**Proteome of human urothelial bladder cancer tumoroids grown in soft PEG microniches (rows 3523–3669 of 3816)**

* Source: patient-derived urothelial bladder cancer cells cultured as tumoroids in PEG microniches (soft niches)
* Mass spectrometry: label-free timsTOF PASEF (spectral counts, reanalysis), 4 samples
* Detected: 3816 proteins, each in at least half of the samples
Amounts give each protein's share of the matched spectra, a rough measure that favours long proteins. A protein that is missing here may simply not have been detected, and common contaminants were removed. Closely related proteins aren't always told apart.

{"Symbol": "MCM3AP", "Protein": "Germinal-center associated nuclear protein", "Abundance (ppm)": 36}
{"Symbol": "MMTAG2", "Protein": "Multiple myeloma tumor-associated protein 2", "Abundance (ppm)": 36}
{"Symbol": "CTSL", "Protein": "Procathepsin L", "Abundance (ppm)": 36}
{"Symbol": "ALAS1", "Protein": "5-aminolevulinate synthase, non-specific, mitochondrial", "Abundance (ppm)": 36}
{"Symbol": "TDG", "Protein": "G/T mismatch-specific thymine DNA glycosylase", "Abundance (ppm)": 36}
{"Symbol": "CXorf38", "Protein": "Uncharacterized protein CXorf38", "Abundance (ppm)": 36}
{"Symbol": "LIPA", "Protein": "Lysosomal acid lipase/cholesteryl ester hydrolase", "Abundance (ppm)": 36}
{"Symbol": "TRNT1", "Protein": "CCA tRNA nucleotidyltransferase 1, mitochondrial", "Abundance (ppm)": 36}
{"Symbol": "TSPO", "Protein": "Translocator protein", "Abundance (ppm)": 36}
{"Symbol": "STAG1", "Protein": "Cohesin subunit SA-1", "Abundance (ppm)": 36}
{"Symbol": "VPS53", "Protein": "Vacuolar protein sorting-associated protein 53 homolog", "Abundance (ppm)": 36}
{"Symbol": "NDUFAF7", "Protein": "Protein arginine methyltransferase NDUFAF7, mitochondrial", "Abundance (ppm)": 36}
{"Symbol": "MRTFB", "Protein": "Myocardin-related transcription factor B", "Abundance (ppm)": 36}
{"Symbol": "MFAP1", "Protein": "Microfibrillar-associated protein 1", "Abundance (ppm)": 36}
{"Symbol": "GINS3", "Protein": "DNA replication complex GINS protein PSF3", "Abundance (ppm)": 36}
{"Symbol": "BCAR1", "Protein": "Breast cancer anti-estrogen resistance protein 1", "Abundance (ppm)": 36}
{"Symbol": "MRPL40", "Protein": "Large ribosomal subunit protein mL40", "Abundance (ppm)": 36}
{"Symbol": "POLR1F", "Protein": "DNA-directed RNA polymerase I subunit RPA43", "Abundance (ppm)": 36}
{"Symbol": "TVP23C/TVP23B", "Protein": "Golgi apparatus membrane protein TVP23 homolog C", "Abundance (ppm)": 36}
{"Symbol": "EXOSC1", "Protein": "Exosome complex component CSL4", "Abundance (ppm)": 36}
{"Symbol": "EMC4", "Protein": "ER membrane protein complex subunit 4", "Abundance (ppm)": 36}
{"Symbol": "CSRP2", "Protein": "Cysteine and glycine-rich protein 2", "Abundance (ppm)": 36}
{"Symbol": "GPX8", "Protein": "Probable glutathione peroxidase 8", "Abundance (ppm)": 36}
{"Symbol": "NAGLU", "Protein": "Alpha-N-acetylglucosaminidase", "Abundance (ppm)": 36}
{"Symbol": "MYD88", "Protein": "Myeloid differentiation primary response protein MyD88", "Abundance (ppm)": 36}
{"Symbol": "GUK1", "Protein": "Guanylate kinase", "Abundance (ppm)": 36}
{"Symbol": "GOLGA7", "Protein": "Golgin subfamily A member 7", "Abundance (ppm)": 36}
{"Symbol": "ENOPH1", "Protein": "Enolase-phosphatase E1", "Abundance (ppm)": 36}
{"Symbol": "MED24", "Protein": "Mediator of RNA polymerase II transcription subunit 24", "Abundance (ppm)": 36}
{"Symbol": "ZSWIM8", "Protein": "Zinc finger SWIM domain-containing protein 8", "Abundance (ppm)": 36}
{"Symbol": "VPS52", "Protein": "Vacuolar protein sorting-associated protein 52 homolog", "Abundance (ppm)": 36}
{"Symbol": "LMAN2L", "Protein": "VIP36-like protein", "Abundance (ppm)": 36}
{"Symbol": "PXMP4", "Protein": "Peroxisomal membrane protein 4", "Abundance (ppm)": 36}
{"Symbol": "FPGS", "Protein": "Folylpolyglutamate synthase, mitochondrial", "Abundance (ppm)": 36}
{"Symbol": "CHAMP1", "Protein": "Chromosome alignment-maintaining phosphoprotein 1", "Abundance (ppm)": 36}
{"Symbol": "STX8", "Protein": "Syntaxin-8", "Abundance (ppm)": 36}
{"Symbol": "ELMOD2", "Protein": "ELMO domain-containing protein 2", "Abundance (ppm)": 36}
{"Symbol": "CLK3", "Protein": "Dual specificity protein kinase CLK3", "Abundance (ppm)": 36}
{"Symbol": "NDUFB1", "Protein": "NADH dehydrogenase [ubiquinone] 1 beta subcomplex subunit 1", "Abundance (ppm)": 36}
{"Symbol": "HIKESHI", "Protein": "Protein Hikeshi", "Abundance (ppm)": 36}
{"Symbol": "DMAP1", "Protein": "DNA methyltransferase 1-associated protein 1", "Abundance (ppm)": 36}
{"Symbol": "MAD2L1", "Protein": "Mitotic spindle assembly checkpoint protein MAD2A", "Abundance (ppm)": 36}
{"Symbol": "DGAT1", "Protein": "Diacylglycerol O-acyltransferase 1", "Abundance (ppm)": 36}
{"Symbol": "SCLY", "Protein": "Selenocysteine lyase", "Abundance (ppm)": 36}
{"Symbol": "MOB4", "Protein": "MOB-like protein phocein", "Abundance (ppm)": 36}
{"Symbol": "FARS2", "Protein": "Phenylalanine--tRNA ligase, mitochondrial", "Abundance (ppm)": 36}
{"Symbol": "EMC10", "Protein": "ER membrane protein complex subunit 10", "Abundance (ppm)": 36}
{"Symbol": "TAF6", "Protein": "Transcription initiation factor TFIID subunit 6", "Abundance (ppm)": 36}
{"Symbol": "ACAP1", "Protein": "Arf-GAP with coiled-coil, ANK repeat and PH domain-containing protein 1", "Abundance (ppm)": 36}
{"Symbol": "POLR2I", "Protein": "DNA-directed RNA polymerase II subunit RPB9", "Abundance (ppm)": 36}
{"Symbol": "YIPF3", "Protein": "Protein YIPF3", "Abundance (ppm)": 36}
{"Symbol": "TMLHE", "Protein": "Trimethyllysine dioxygenase, mitochondrial", "Abundance (ppm)": 36}
{"Symbol": "CASP8", "Protein": "Caspase-8", "Abundance (ppm)": 36}
{"Symbol": "ERCC2", "Protein": "General transcription and DNA repair factor IIH helicase subunit XPD", "Abundance (ppm)": 36}
{"Symbol": "IFIT3", "Protein": "Interferon-induced protein with tetratricopeptide repeats 3", "Abundance (ppm)": 36}
{"Symbol": "NT5E", "Protein": "5'-nucleotidase", "Abundance (ppm)": 36}
{"Symbol": "CNOT2", "Protein": "CCR4-NOT transcription complex subunit 2", "Abundance (ppm)": 36}
{"Symbol": "RABEP2", "Protein": "Rab GTPase-binding effector protein 2", "Abundance (ppm)": 36}
{"Symbol": "EXOC6", "Protein": "Exocyst complex component 6", "Abundance (ppm)": 36}
{"Symbol": "BRD2", "Protein": "Bromodomain-containing protein 2", "Abundance (ppm)": 36}
{"Symbol": "EPB41", "Protein": "Protein 4.1", "Abundance (ppm)": 36}
{"Symbol": "SEMA3C", "Protein": "Semaphorin-3C", "Abundance (ppm)": 36}
{"Symbol": "HSD17B7", "Protein": "3-keto-steroid reductase/17-beta-hydroxysteroid dehydrogenase 7", "Abundance (ppm)": 36}
{"Symbol": "BCAM", "Protein": "Basal cell adhesion molecule", "Abundance (ppm)": 36}
{"Symbol": "GTF2E1", "Protein": "General transcription factor IIE subunit 1", "Abundance (ppm)": 36}
{"Symbol": "AFG2A", "Protein": "ATPase family gene 2 protein homolog A", "Abundance (ppm)": 36}
{"Symbol": "AGPAT2", "Protein": "1-acyl-sn-glycerol-3-phosphate acyltransferase beta", "Abundance (ppm)": 36}
{"Symbol": "CCDC91", "Protein": "Coiled-coil domain-containing protein 91", "Abundance (ppm)": 36}
{"Symbol": "SRBD1", "Protein": "S1 RNA-binding domain-containing protein 1", "Abundance (ppm)": 36}
{"Symbol": "DYRK1A", "Protein": "Dual specificity tyrosine-phosphorylation-regulated kinase 1A", "Abundance (ppm)": 35}
{"Symbol": "SKIC2", "Protein": "Superkiller complex protein 2", "Abundance (ppm)": 35}
{"Symbol": "IGFBP7", "Protein": "Insulin-like growth factor-binding protein 7", "Abundance (ppm)": 35}
{"Symbol": "YTHDC2", "Protein": "3'-5' RNA helicase YTHDC2", "Abundance (ppm)": 35}
{"Symbol": "NOP53", "Protein": "Ribosome biogenesis protein NOP53", "Abundance (ppm)": 35}
{"Symbol": "PIK3C3", "Protein": "Phosphatidylinositol 3-kinase catalytic subunit type 3", "Abundance (ppm)": 35}
{"Symbol": "COG1", "Protein": "Conserved oligomeric Golgi complex subunit 1", "Abundance (ppm)": 35}
{"Symbol": "NUBP2", "Protein": "Cytosolic Fe-S cluster assembly factor NUBP2", "Abundance (ppm)": 35}
{"Symbol": "DHRS4", "Protein": "Dehydrogenase/reductase SDR family member 4", "Abundance (ppm)": 35}
{"Symbol": "CCDC86", "Protein": "Coiled-coil domain-containing protein 86", "Abundance (ppm)": 35}
{"Symbol": "PEX11B", "Protein": "Peroxisomal membrane protein 11B", "Abundance (ppm)": 35}
{"Symbol": "CYBA", "Protein": "Cytochrome b-245 light chain", "Abundance (ppm)": 35}
{"Symbol": "EXD2", "Protein": "Exonuclease 3'-5' domain-containing protein 2", "Abundance (ppm)": 35}
{"Symbol": "GSTT1", "Protein": "Glutathione S-transferase theta-1", "Abundance (ppm)": 35}
{"Symbol": "NUDCD2", "Protein": "NudC domain-containing protein 2", "Abundance (ppm)": 35}
{"Symbol": "PRPF39", "Protein": "Pre-mRNA-processing factor 39", "Abundance (ppm)": 35}
{"Symbol": "RUSF1", "Protein": "RUS family member 1", "Abundance (ppm)": 35}
{"Symbol": "ERG28", "Protein": "Ergosterol biosynthetic protein 28 homolog", "Abundance (ppm)": 35}
{"Symbol": "MED17", "Protein": "Mediator of RNA polymerase II transcription subunit 17", "Abundance (ppm)": 35}
{"Symbol": "TMEM160", "Protein": "Transmembrane protein 160", "Abundance (ppm)": 35}
{"Symbol": "SLC25A15", "Protein": "Mitochondrial ornithine transporter 1", "Abundance (ppm)": 35}
{"Symbol": "XRN1", "Protein": "5'-3' exoribonuclease 1", "Abundance (ppm)": 35}
{"Symbol": "OGFOD1", "Protein": "Prolyl 3-hydroxylase OGFOD1", "Abundance (ppm)": 35}
{"Symbol": "NT5C", "Protein": "5'(3')-deoxyribonucleotidase, cytosolic type", "Abundance (ppm)": 35}
{"Symbol": "RIDA", "Protein": "2-iminobutanoate/2-iminopropanoate deaminase", "Abundance (ppm)": 35}
{"Symbol": "SNX4", "Protein": "Sorting nexin-4", "Abundance (ppm)": 35}
{"Symbol": "ORC2", "Protein": "Origin recognition complex subunit 2", "Abundance (ppm)": 35}
{"Symbol": "NUDCD3", "Protein": "NudC domain-containing protein 3", "Abundance (ppm)": 35}
{"Symbol": "FNDC3A", "Protein": "Fibronectin type-III domain-containing protein 3A", "Abundance (ppm)": 35}
{"Symbol": "PSMB10", "Protein": "Proteasome subunit beta type-10", "Abundance (ppm)": 35}
{"Symbol": "COQ5", "Protein": "2-methoxy-6-polyprenyl-1,4-benzoquinol methylase, mitochondrial", "Abundance (ppm)": 35}
{"Symbol": "SLC7A6", "Protein": "Y+L amino acid transporter 2", "Abundance (ppm)": 35}
{"Symbol": "NFXL1", "Protein": "NF-X1-type zinc finger protein NFXL1", "Abundance (ppm)": 35}
{"Symbol": "ACTBL2", "Protein": "Beta-actin-like protein 2", "Abundance (ppm)": 35}
{"Symbol": "IKBKG", "Protein": "NF-kappa-B essential modulator", "Abundance (ppm)": 35}
{"Symbol": "RHOF", "Protein": "Rho-related GTP-binding protein RhoF", "Abundance (ppm)": 35}
{"Symbol": "USP16", "Protein": "Ubiquitin carboxyl-terminal hydrolase 16", "Abundance (ppm)": 35}
{"Symbol": "PPP2R5C", "Protein": "Serine/threonine-protein phosphatase 2A 56 kDa regulatory subunit gamma isoform", "Abundance (ppm)": 35}
{"Symbol": "ETFDH", "Protein": "Electron transfer flavoprotein-ubiquinone oxidoreductase, mitochondrial", "Abundance (ppm)": 35}
{"Symbol": "PYCR3", "Protein": "Pyrroline-5-carboxylate reductase 3", "Abundance (ppm)": 35}
{"Symbol": "CUSTOS", "Protein": "Protein CUSTOS", "Abundance (ppm)": 35}
{"Symbol": "ATF7IP", "Protein": "Activating transcription factor 7-interacting protein 1", "Abundance (ppm)": 35}
{"Symbol": "SELENOH", "Protein": "Selenoprotein H", "Abundance (ppm)": 35}
{"Symbol": "GTPBP6", "Protein": "Putative GTP-binding protein 6", "Abundance (ppm)": 35}
{"Symbol": "KIF15", "Protein": "Kinesin-like protein KIF15", "Abundance (ppm)": 35}
{"Symbol": "PLBD1", "Protein": "Phospholipase B-like 1", "Abundance (ppm)": 35}
{"Symbol": "RBFOX2", "Protein": "RNA binding protein fox-1 homolog 2", "Abundance (ppm)": 35}
{"Symbol": "TRMT1L", "Protein": "tRNA (guanine(27)-N(2))-dimethyltransferase", "Abundance (ppm)": 35}
{"Symbol": "MTHFS", "Protein": "5-formyltetrahydrofolate cyclo-ligase", "Abundance (ppm)": 35}
{"Symbol": "STK38", "Protein": "Serine/threonine-protein kinase 38", "Abundance (ppm)": 35}
{"Symbol": "TRAPPC1", "Protein": "Trafficking protein particle complex subunit 1", "Abundance (ppm)": 35}
{"Symbol": "NFU1", "Protein": "NFU1 iron-sulfur cluster scaffold homolog, mitochondrial", "Abundance (ppm)": 35}
{"Symbol": "GTF2H1", "Protein": "General transcription factor IIH subunit 1", "Abundance (ppm)": 35}
{"Symbol": "ARHGEF16", "Protein": "Rho guanine nucleotide exchange factor 16", "Abundance (ppm)": 35}
{"Symbol": "ENOSF1", "Protein": "Mitochondrial enolase superfamily member 1", "Abundance (ppm)": 35}
{"Symbol": "ADGRG1", "Protein": "Adhesion G-protein coupled receptor G1", "Abundance (ppm)": 35}
{"Symbol": "ITGA5", "Protein": "Integrin alpha-5", "Abundance (ppm)": 35}
{"Symbol": "AHDC1", "Protein": "Transcription factor Gibbin", "Abundance (ppm)": 35}
{"Symbol": "ZNF787", "Protein": "Zinc finger protein 787", "Abundance (ppm)": 35}
{"Symbol": "HELZ", "Protein": "Probable helicase with zinc finger domain", "Abundance (ppm)": 35}
{"Symbol": "RALGAPB", "Protein": "Ral GTPase-activating protein subunit beta", "Abundance (ppm)": 35}
{"Symbol": "TMEM256", "Protein": "Transmembrane protein 256", "Abundance (ppm)": 35}
{"Symbol": "TRIM21", "Protein": "E3 ubiquitin-protein ligase TRIM21", "Abundance (ppm)": 35}
{"Symbol": "DNAJB6", "Protein": "DnaJ homolog subfamily B member 6", "Abundance (ppm)": 35}
{"Symbol": "UPF3B", "Protein": "Regulator of nonsense transcripts 3B", "Abundance (ppm)": 35}
{"Symbol": "PARG", "Protein": "Poly(ADP-ribose) glycohydrolase", "Abundance (ppm)": 35}
{"Symbol": "RIOX1", "Protein": "Ribosomal oxygenase 1", "Abundance (ppm)": 35}
{"Symbol": "MAX", "Protein": "Protein max", "Abundance (ppm)": 35}
{"Symbol": "CHMP1B", "Protein": "Charged multivesicular body protein 1b", "Abundance (ppm)": 35}
{"Symbol": "RNASEH2C", "Protein": "Ribonuclease H2 subunit C", "Abundance (ppm)": 35}
{"Symbol": "FASTKD2", "Protein": "FAST kinase domain-containing protein 2, mitochondrial", "Abundance (ppm)": 35}
{"Symbol": "COQ8B", "Protein": "Atypical kinase COQ8B, mitochondrial", "Abundance (ppm)": 35}
{"Symbol": "DCBLD2", "Protein": "Discoidin, CUB and LCCL domain-containing protein 2", "Abundance (ppm)": 35}
{"Symbol": "EPB41L4B", "Protein": "Band 4.1-like protein 4B", "Abundance (ppm)": 35}
{"Symbol": "TARBP1", "Protein": "tRNA (guanosine(18)-2'-O)-methyltransferase TARBP1", "Abundance (ppm)": 35}
{"Symbol": "MRPS5", "Protein": "Small ribosomal subunit protein uS5m", "Abundance (ppm)": 35}
{"Symbol": "ZNF148", "Protein": "Zinc finger protein 148", "Abundance (ppm)": 35}
{"Symbol": "SEC14L2", "Protein": "SEC14-like protein 2", "Abundance (ppm)": 35}